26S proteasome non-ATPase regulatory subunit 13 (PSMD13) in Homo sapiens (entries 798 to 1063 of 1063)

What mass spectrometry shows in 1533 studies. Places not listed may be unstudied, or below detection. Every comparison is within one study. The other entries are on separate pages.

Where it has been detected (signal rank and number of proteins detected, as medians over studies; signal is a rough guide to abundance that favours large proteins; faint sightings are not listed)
- cardiac microtissue  no. 1300 of 3300 (1 study)
- cerebellum  no. 1400 of 3700 (5 studies, 1000 to 1900)
- perirhinal cortex  no. 1600 of 4900 (1 study)
- iPSC-derived neural stem cells (Homo sapiens with Dengue virus)  no. 920 of 1500 (1 study)
- temporal artery  no. 1500 of 4200 (1 study)
- vertebra bone marrow  no. 1800 of 5400 (1 study)
- HFF cells infected with parasites (Toxoplasma gondii with Homo sapiens)  no. 1500 of 4000 (1 study)
- gingiva  no. 920 of 1400 (1 study)
- amniotic fluid cells  no. 1300 of 2700 (1 study)
- OCI cells  no. 1300 of 2900 (1 study)
- occipital artery  no. 1600 of 4200 (1 study)
- urothelial cells (Homo sapiens with BK polyomavirus)  no. 2100 of 7500 (1 study)
- urothelial cells  no. 2100 of 7500 (1 study)
- olfactory mucosa  no. 1400 of 3300 (1 study)
- iPSC-derived neural stem cells  no. 970 of 1500 (1 study)
- dorsolateral prefrontal cortex  no. 1300 of 2800 (1 study)
- HCA2 fibroblasts  no. 1100 of 2000 (1 study)
- aortic valve  no. 1600 of 3800 (1 study)
- liver microtissues  no. 910 of 1300 (1 study)
- amygdala  no. 1000 of 1700 (1 study)
- PANC-1 and stellate cell co-culture  no. 1200 of 2200 (1 study)
- lymph node  no. 1100 of 2000 (1 study)
- nasal secretions  no. 950 of 1400 (1 study)
- heart  no. 1300 of 2800 (5 studies, 650 to 1700)
- lung alveoli  no. 1100 of 1700 (1 study)
- dermis  no. 1300 of 2500 (2 studies, 1200 to 1400)
- muscle-tendon tissue  no. 1400 of 3000 (1 study)
- IMR-32 cells  no. 1500 of 3200 (1 study)
- iPSC-derived neural stem cells (Homo sapiens with Zika virus)  no. 1000 of 1500 (1 study)
- mature scar  no. 990 of 1400 (1 study)
- renal proximal tubular epithelial cells (Homo sapiens with BK polyomavirus)  no. 2300 of 7500 (1 study)
- renal proximal tubular epithelial cells  no. 2300 of 7500 (1 study)
- meninges  no. 1400 of 2800 (2 studies, 1000 to 1800)
- appendix  no. 1200 of 2000 (1 study)
- alveolar type 2 epithelial cells  no. 1400 of 2600 (1 study)
- PEO1 cells  no. 2100 of 6300 (1 study)
- B cells  no. 1400 of 2900 (3 studies, 610 to 1700)
- epithelium overlying fibroblastic foci  no. 1300 of 2500 (1 study)
- intermediate monocytes  no. 1700 of 4100 (1 study)
- bile duct  no. 1900 of 4600 (1 study)
- kidney tubules  no. 1900 of 5000 (1 study)
- MKN45 cells  no. 1400 of 2400 (1 study)
- middle temporal gyrus  no. 1600 of 3200 (1 study)
- bronchoalveolar lavage fluid  no. 1600 of 3200 (2 studies, 1200 to 1900)
- small airway  no. 1400 of 2600 (1 study)
- oral squamous cell carcinoma  no. 1900 of 4600 (1 study)
- intracellular in epithelial cells (Pseudomonas aeruginosa with Homo sapiens)  no. 1800 of 4200 (1 study)
- occipital cortex  no. 1800 of 3800 (1 study)
- sensorimotor cortex  no. 1600 of 3200 (1 study)
- left atrial appendage  no. 1300 of 2200 (1 study)
- frontal cortex  no. 1800 of 3900 (4 studies, 1500 to 2100)
- amnion  no. 1400 of 2100 (1 study)
- pancreatic stroma  no. 1400 of 2000 (1 study)
- parietal cortex  no. 1800 of 3700 (1 study)
- substantia nigra  no. 2100 of 5000 (2 studies, 2000 to 2300)
- carotid artery  no. 1400 of 2200 (1 study)
- diffuse intrinsic pontine glioma cells  no. 1600 of 2600 (1 study)
- NUGC-4 cells  no. 1500 of 2300 (1 study)
- sputum  no. 1700 of 2600 (1 study)
- motor cortex  no. 1900 of 3000 (1 study)
- temporal lobe  no. 2400 of 3800 (1 study)
- metastatic pancreatic ductal adenocarcinoma tumor  no. 3400 of 7000 (1 study)

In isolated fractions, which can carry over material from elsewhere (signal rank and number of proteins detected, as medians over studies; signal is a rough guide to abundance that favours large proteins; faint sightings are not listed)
- HEK293T cells, microsomes  no. 220 of 6400 (1 study)
- LNCaP cells, extracellular vesicles  no. 200 of 3800 (1 study)
- MIHA cells, extracellular vesicles  no. 140 of 1800 (1 study)
- MT-2 cells, culture medium (Homo sapiens with human T-lymphotropic virus 1)  no. 93 of 830 (1 study)
- iPSC-derived cortical neurons, insoluble fraction  no. 180 of 3200 (1 study)
- K562 cells, NP-40-soluble fraction  no. 260 of 5400 (1 study)
- Expi293F cells, extracellular vesicles  no. 190 of 2900 (1 study)
- MIA PaCa-2 cells, membranes  no. 170 of 2300 (1 study)
- HT-1197 cells, amyloid fraction  no. 140 of 1500 (1 study)
- MCF7 cells, cytosol  no. 110 of 810 (1 study)
- fetal cortex cerebroids, insoluble extracellular matrix fraction  no. 220 of 2500 (1 study)
- HIPEC cells, extracellular vesicles (Homo sapiens with Human betaherpesvirus 5)  no. 220 of 2300 (1 study)
- melanoma cells, 40S ribosomal subunits  no. 98 of 460 (1 study)
- KE-37 cells, centrosomes  no. 250 of 3000 (1 study)
- kidney organoids, extracellular matrix  no. 280 of 3500 (1 study)
- P493-6 cells, membranes  no. 250 of 2700 (1 study)
- primary NK cells, extracellular vesicles  no. 200 of 1700 (1 study)
- K562 cells, lysosomal insoluble fraction  no. 300 of 3600 (1 study)
- red blood cells, membranes  no. 160 of 1100 (1 study)
- IMR-90 cells, insoluble fraction  no. 430 of 7300 (1 study)
- HEK293 cells, culture medium  no. 260 of 2500 (1 study)
- MDA-MB-231 cells, sheddome supernatant  no. 240 of 2100 (1 study)
- breast fibroblasts, extracellular vesicles  no. 180 of 1100 (1 study)
- IMR-90 cells, soluble fraction  no. 460 of 7100 (1 study)
- vascular smooth muscle cells, extracellular vesicles  no. 350 of 3900 (1 study)
- BLaER1 cells, chromatin  no. 390 of 4800 (1 study)
- MHCC97L cells, extracellular vesicles  no. 220 of 1500 (1 study)
- MHCCLM3 cells, extracellular vesicles  no. 220 of 1500 (1 study)
- HIPEC cells, extracellular vesicles  no. 280 of 2200 (1 study)
- C-33 A cells, cytoplasm  no. 300 of 2300 (1 study)
- HEK293 cells, cytosol  no. 370 of 3500 (1 study)
- pancreatic cancer cell lines, nucleus  no. 340 of 2800 (1 study)
- BEAS-2B cells, cytoplasm  no. 400 of 3800 (1 study)
- fibroblasts, cytosol (Homo sapiens with Murine respirovirus)  no. 520 of 5900 (1 study)
- HBEC34-KT cells, culture medium  no. 480 of 5000 (1 study)
- fibroblasts, cytosol  no. 530 of 6100 (1 study)
- SU-DHL-5 cells, chromatin  no. 400 of 3400 (1 study)
- MDA-MB-231 cells, cytosol  no. 450 of 4200 (1 study)
- Huh7 cells, culture medium  no. 270 of 1400 (1 study)
- HEK293T cells, extracellular vesicles  no. 330 of 2100 (3 studies, 300 to 1200)
- PC-3 cells, extracellular vesicles  no. 440 of 3600 (1 study)
- HEK293 cells, soluble fraction  no. 480 of 4300 (1 study)
- HEK293T cells, FUS droplets  no. 360 of 2400 (1 study)
- virions (Human betaherpesvirus 5 with Homo sapiens)  no. 360 of 2300 (2 studies, 290 to 420)
- breast adipose tissue, extracellular vesicles  no. 360 of 2300 (1 study)
- pancreatic cancer cell lines, culture medium  no. 480 of 4100 (1 study)
- brain microvascular endothelial cells, extracellular vesicles (Homo sapiens with Escherichia coli)  no. 270 of 1200 (1 study)
- HCT116 cells, nucleus  no. 460 of 3500 (3 studies, 300 to 650)
- LAPC-4 cells, extracellular vesicles  no. 590 of 5600 (1 study)
- engineered vascular tissue, soluble extract  no. 710 of 8100 (1 study)
- Jurkat cells, extracellular vesicles  no. 450 of 3100 (2 studies, 400 to 490)
- HCT116 cells, cytoplasm  no. 440 of 3000 (2 studies, 410 to 480)
- U2OS cells, nucleus  no. 470 of 3100 (1 study)
- HEK293F cells, cytosol  no. 460 of 2900 (1 study)
- foreskin fibroblasts, nucleus  no. 580 of 4500 (1 study)
- virions (Zaire ebolavirus with Homo sapiens)  no. 500 of 3300 (1 study)
- HUVEC, culture medium  no. 490 of 3100 (1 study)
- MDA-MB-231 cells, culture medium  no. 460 of 2800 (2 studies, 370 to 560)
- iPSC-derived cardiac fibroblast matrix, decellularized extracellular matrix  no. 660 of 5700 (1 study)
- apoptotic bodies, extracellular vesicles  no. 420 of 2200 (1 study)
- colorectal cancer cell lines, culture medium  no. 580 of 4100 (1 study)
- brain microvascular endothelial cells, extracellular vesicles  no. 430 of 2200 (2 studies, 220 to 640)
- MDA-MB-231 cells, extracellular vesicles  no. 410 of 2000 (2 studies, 280 to 530)
- AGS cells, extracellular vesicles (Homo sapiens with Helicobacter pylori)  no. 360 of 1600 (1 study)
- HCT116 cells, mitochondria  no. 480 of 2700 (1 study)
- engineered vascular tissue, ECM-enriched extract (guanidine)  no. 810 of 7800 (1 study)
- MCF-7 cells, extracellular vesicles  no. 430 of 2100 (3 studies, 300 to 500)
- AGS cells, extracellular vesicles  no. 360 of 1400 (1 study)
- MEG-01 cells, secretome  no. 460 of 2300 (1 study)
- bronchial epithelial cells, mucus  no. 600 of 4000 (1 study)
- cancer-associated fibroblasts, culture medium  no. 610 of 4100 (1 study)
- SW480 cells, extracellular vesicles  no. 430 of 2000 (1 study)
- cerebral cortex, synaptoneurosomes  no. 710 of 5400 (1 study)
- SH-SY5Y cells, extracellular neuromelanin-like granules  no. 420 of 1900 (1 study)
- C91/PL cells, virions (Homo sapiens with Human T-lymphotropic virus 1)  no. 440 of 2100 (1 study)
- lung cancer cell lines, culture medium  no. 620 of 4100 (1 study)
- Huh7 cells, cytoplasm  no. 740 of 5700 (1 study)
- brain microvascular endothelial cells, culture medium  no. 400 of 1700 (1 study)
- naive pluripotent stem cells, chromatin  no. 760 of 5600 (1 study)
- ASC52telo cells, extracellular vesicles  no. 620 of 3700 (1 study)
- pancreatic stellate cells, culture medium  no. 470 of 2100 (1 study)
- RL95-2 cells, extracellular vesicles  no. 390 of 1400 (1 study)
- HCT116 cells, membranes  no. 640 of 3800 (1 study)
- HEK293F cells, cytoplasm  no. 790 of 5700 (1 study)
- DiFi cells, extracellular nanoparticles  no. 380 of 1300 (1 study)
- metastatic melanoma tissue, extracellular vesicles  no. 820 of 6000 (1 study)
- BxPC-3 cells, culture medium  no. 540 of 2600 (1 study)
- ARPE-19 cells, extracellular vesicles  no. 440 of 1700 (1 study)
- fetal cortex cerebroids, cellular CHAPS-soluble fraction  no. 560 of 2700 (1 study)
- T128 cells, cell surface  no. 560 of 2800 (1 study)
- MOLM-14 cells, extracellular vesicles  no. 580 of 2800 (1 study)
- HCT116 cells, extracellular vesicles  no. 470 of 1800 (1 study)
- LoVo cells, extracellular vesicles  no. 490 of 2000 (1 study)
- COLO 205 cells, extracellular vesicles  no. 510 of 2100 (1 study)
- A549 cells, culture medium  no. 600 of 2900 (2 studies, 400 to 800)
- NCI-H358 cells in decellularized lung scaffold, extracellular matrix extract (Homo sapiens with Rattus norvegicus)  no. 610 of 3000 (1 study)
- keratinocytes, integrin adhesion complexes  no. 430 of 1500 (1 study)
- neutrophils, cytosol  no. 450 of 1500 (1 study)
- fetal cortex cerebroids, soluble ECM fraction  no. 610 of 2800 (1 study)
- liver, microsomes  no. 720 of 3800 (1 study)
- iPSC-derived astrocytes, culture medium  no. 670 of 3100 (1 study)
- MIA PaCa-2 cells, culture medium  no. 610 of 2600 (2 studies, 600 to 630)
- LS1034 cells, culture medium  no. 920 of 5700 (1 study)
- PANC-1 cells, extracellular vesicles  no. 610 of 2500 (1 study)
- MDA-MB-231 cells, nucleus  no. 830 of 4600 (1 study)
- foreskin fibroblasts, cytoplasm  no. 930 of 5900 (1 study)
- HCT116 cells, culture medium  no. 590 of 2400 (1 study)
- AC16 cells, extracellular vesicles  no. 550 of 2000 (1 study)
- 16HBE14o- cells, microvesicles  no. 760 of 3800 (1 study)
- angular gyrus, Sarkosyl-soluble fraction  no. 780 of 4000 (1 study)
- Caco-2 cells, culture medium  no. 580 of 2200 (1 study)
- myotubes, culture medium  no. 630 of 2500 (1 study)
- RKO cells, culture medium  no. 600 of 2200 (1 study)
- fibroblasts, nucleus  no. 1000 of 6600 (1 study)
- MM.1S cells, cell surface  no. 700 of 2900 (1 study)
- nasal epithelial cells, mucus  no. 830 of 4000 (1 study)
- fibroblasts, nucleus (Homo sapiens with Murine respirovirus)  no. 1100 of 6600 (1 study)
- NB-EBC1 cells, plasma membrane  no. 940 of 5000 (1 study)
- glioblastoma cells, culture medium  no. 650 of 2400 (1 study)
- MDA-MB-468 cells, culture medium  no. 680 of 2400 (1 study)
- PANC-1 cells, culture medium  no. 750 of 2800 (1 study)
- SHEP21N cells, membranes  no. 800 of 3200 (1 study)
- fibroblasts, organelles  no. 1200 of 6700 (1 study)
- PNT2 cells, membranes  no. 780 of 3000 (1 study)
- AMO-1 cells, cell surface  no. 730 of 2600 (3 studies, 530 to 930)
- pancreatic cancer cell lines, cell surface  no. 860 of 3600 (1 study)
- fibroblasts, organelles (Homo sapiens with Murine respirovirus)  no. 1200 of 6700 (1 study)
- blood plasma, depleted of abundant proteins  no. 920 of 3900 (2 studies, 600 to 1200)
- SH-SY5Y cells, mitochondria  no. 830 of 3000 (1 study)
- SW480 cells, culture medium  no. 930 of 3700 (2 studies, 630 to 1200)
- HEK293 cells, nucleoplasm  no. 980 of 4000 (1 study)
- iPSC-derived astrocytes, extracellular vesicles  no. 800 of 2700 (1 study)
- HEK293 cells, polysome fractions 9-10  no. 830 of 2900 (1 study)
- U2OS cells, mitochondria-enriched membranes  no. 980 of 3900 (1 study)
- L363 cells, cell surface  no. 860 of 3000 (1 study)
- A549 cells, late endosomes (Homo sapiens with Influenza A virus)  no. 1400 of 7200 (1 study)
- spinal cord, synaptoneurosomes  no. 1200 of 5500 (1 study)
- neuroblastoma xenograft, plasma membrane  no. 1100 of 4300 (1 study)
- NGP cells, plasma membrane  no. 1200 of 5500 (1 study)
- 16HBE14o- cells, microvesicles (Homo sapiens with Mycobacteroides abscessus)  no. 1100 of 4500 (1 study)
- NLF cells, plasma membrane  no. 1200 of 4300 (1 study)
- A549 cells, early endosomes (Homo sapiens with Influenza A virus)  no. 1500 of 7400 (1 study)
- brain white matter, myelin  no. 1200 of 4600 (1 study)
- cerebral cortex, microvessels  no. 1400 of 6100 (1 study)
- rhabdomyosarcoma cells, membranes  no. 1300 of 4500 (1 study)
- HEK293F cells, nucleus  no. 1400 of 5100 (1 study)
- RPE1 cells, chromatin  no. 1400 of 4600 (1 study)

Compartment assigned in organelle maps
- proteasome  U2OS cells, Flp-In 293 cells, HEK293 cells, iPSC-CMs, CFBE41o- cells, A549 cells

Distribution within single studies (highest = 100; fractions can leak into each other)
- HBMEC/ciB cells plasma membrane 100, HBMEC/ciB cells crude membranes 92, hCMEC/D3 cells plasma membrane 49, hCMEC/D3 cells crude membranes 48
- PL45 cells 100, Hs 766T cells 79, MIA PaCa-2 cells 65, AsPC-1 cells 50
- PNT2 cells membranes 100, SK-BR-3 cells membranes 50, Caco-2 cells membranes 31
- SW1990 cells 100, HPAC cells 76, Panc 10.05 cells 68, MIA PaCa-2 cells 40, down to PANC-1 cells 29
- GIN28 cells membranes 100, astrocytes membranes 72, GIN8 cells membranes 54, GIN31 cells membranes 48
- fractions of neural stem cells: cytosol 100, whole 83, nucleus 25
- fractions of HEK293T cells: microsomes 100, whole 79, REEP5-positive ER membrane vesicles 54
- fractions of MDA-MB-231 cells: small extracellular vesicles 100, blebbisomes 69, motile vesicles 46, large extracellular vesicles 32

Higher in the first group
- PeS-9 (4 µM, 48 h) vs DMSO vehicle — human 22Rv1 prostate cancer cells — 2.1x (n=3)
- SARS-CoV-2 infection (24 h) vs mock — human Calu-3 cells — 1.5x (n=3)
- heat shock vs control — crude chromatin fraction of human HEK293 cells — 5x (n=3)
- heat shock followed by recovery vs control — crude chromatin fraction of human HEK293 cells — 4.2x (n=3)
- Httex1 72Q-GFP vs GFP alone — urea-soluble insoluble fraction of human HEK293 cells transfected with huntingtin exon 1 constructs — 3.6x (n=3)
- cysteine-free medium vs complete medium (24 h) — human HEK293T cells — 1.5x (n=4)
- MG132 vs DMSO in cysteine-free medium — human HEK293T cells — 2.6x (n=4)
- MLN4924 vs DMSO in cysteine-free medium — human HEK293T cells — 1.6x (n=4)
- 14 days on 3D PDMS scaffolds vs day 0 — CD34-positive hematopoietic stem cells from mobilized peripheral blood of healthy donors, expanded in vitro — 1.5x (n=4)
- ATP6V1E1 knockdown vs non-targeting control — lysosomes isolated by Lyso-IP from human K562 CRISPRi cells (total lysosomal extract) — 1.3x (n=3)
- hepatocellular carcinoma vs intrahepatic cholangiocarcinoma on normal liver — fresh-frozen tumour tissue from patients with liver or bile duct cancers — 1.8x (n=6)
- CL1-5 cell line vs CL1-0 cell line — membrane proteins from human lung adenocarcinoma cell lines — 1.6x (n=3)
- day 18 vs day 0 of neuronal induction, 3D culture — human ReNcell neural stem cells differentiated into neurons — 1.3x (n=2)
- keloid scar vs adjacent normal skin — normal skin tissue adjacent to keloid scars from patients — 2.6x (n=6)
- 7 days after wounding vs 1 day after wounding — full-thickness skin biopsies from leg wounds of healthy older adults — 1.4x (n=14)
- olaparib vs DMSO, both ARH3 knockout with 90 min H2O2 — chromatin fraction of human U2OS ARH3 knockout cells — 1.6x (n=4)

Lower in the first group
- STM METTL3 inhibitor vs DMSO — secreted proteins in conditioned medium of cultured human cells — 1.5x (n=4)
- day 12 of hepatogenic differentiation vs day 0 undifferentiated — human induced pluripotent stem cells undergoing hepatogenic differentiation — 2.4x (n=4)
- day 7 of differentiation vs day 0 iPSCs — human Ff-I01 iPSCs differentiated into hepatocyte-like cells in 2D culture — 1.4x (n=3)
- day 9 of differentiation vs day 0 iPSCs — human Ff-I01 iPSCs differentiated into hepatocyte-like cells in 2D culture — 1.5x (n=3)
- day 11 of differentiation vs day 0 iPSCs — human Ff-I01 iPSCs differentiated into hepatocyte-like cells in 2D culture — 1.5x (n=3)
- day 13 of differentiation vs day 0 iPSCs — human Ff-I01 iPSCs differentiated into hepatocyte-like cells in 2D culture — 1.9x (n=3); this study has 2 more such comparisons
- neural progenitor cells vs pluripotent stem cells — neural progenitor cells differentiated from human induced pluripotent stem cells vs human induced pluripotent stem cells — 1.7x (n=6)
- 500 nM brequinar (7 days) vs DMSO — human PaTu-8902 pancreatic cancer cells — 1.4x (n=3)
- Sertoli cell only syndrome vs obstructive azoospermia with normal spermatogenesis — formalin-fixed paraffin-embedded testis biopsies from men with azoospermia — 1.9x (n=9)

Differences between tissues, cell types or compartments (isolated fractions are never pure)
- P1 subpopulation vs unfractionated bulk sEVs — Homo sapiens cardiac progenitor cells extracellular vesicles — 1.9x lower (n=4)
- P1 vs P2 subpopulation — small extracellular vesicles from human cardiac progenitor cell cultures, SEC-separated — 1.9x lower (n=4)
- nucleus vs cytosol, resting cells — Homo sapiens CD4+ T cells — 3.2x lower (n=3)
- membrane/organelle fraction vs cytosol, resting cells — Homo sapiens CD4+ T cells — 2x lower (n=3)
- isolated cerebral vessels vs bulk cortical tissue — cortical brain tissue of healthy adult humans — 4.2x higher (n=4)
- supermeres vs extracellular vesicle pellet, 2D culture — conditioned medium of human DiFi colorectal cancer cells — 15x lower (n=3)
- supermeres vs extracellular vesicle pellet, 3D culture — conditioned medium of human DiFi colorectal cancer cells — quantified only in EV pellet 3D (n=3)
- fibroblastic foci vs IPF alveoli — laser-capture microdissected formalin-fixed lung tissue from humans — 3.3x higher (n=12)
- nuclear vs cytoplasmic fraction, mock-infected — Homo sapiens foreskin fibroblasts — 2.2x higher (n=3)
- HBMEC/ciB vs hCMEC/D3 plasma membrane — Homo sapiens plasma membrane — 2x higher (n=3)
- nuclear fraction vs cytoplasmic fraction — Homo sapiens HEK293F cells — 1.7x lower (n=4)
- KURAMOCHI vs NIHOVCAR3 cells — Homo sapiens — 1.7x lower (n=6)
- MoVes vs small EVs — extracellular vesicles from human MDA-MB-231 breast cancer cells — 2.1x lower (n=3)
- nucleus vs whole cell input — human neural stem cells — 3.1x lower (n=4)
- nucleus vs cytosol — human neural stem cells — 3.9x lower (n=4)
- stroma vs tumor epithelium — Homo sapiens — 1.5x lower (n=15)
- PC3 vs 22RV1 cells, both vehicle controls in full medium — Homo sapiens — 2.4x higher (n=2)
- small extracellular vesicles vs cell lysate — human SW480 colorectal cancer cells — 2.6x lower (n=3)
- large extracellular vesicles vs cell lysate — human SW480 colorectal cancer cells — 2x lower (n=3)
- small membrane-bound remnants vs cell lysate — human SW480 colorectal cancer cells — 2x higher (n=3)
- small extracellular vesicles vs cell lysate — human SW620 colorectal cancer cells — 6.1x lower (n=3)
- large extracellular vesicles vs cell lysate — human SW620 colorectal cancer cells — 4.2x lower (n=3)
- extruded nanovesicles vs whole cell lysate — Homo sapiens trophectoderm stem cells — 3.6x lower (n=5)